**DOHH, Deoxyhypusine hydroxylase in Equus caballus [F6QI75]**

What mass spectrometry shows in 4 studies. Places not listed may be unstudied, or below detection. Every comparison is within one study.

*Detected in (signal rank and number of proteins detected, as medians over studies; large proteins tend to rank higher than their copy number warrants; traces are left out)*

myofibroblasts: no. 750 of 3200 (1 study)
left atrium: no. 1400 of 2500 (1 study)
superficial digital flexor tendon: no. 2400 of 4600 (1 study)
common digital extensor tendon: no. 2600 of 3800 (1 study)
deep digital flexor tendon: no. 2600 of 3900 (1 study)
left ventricle: no. 3200 of 4500 (1 study)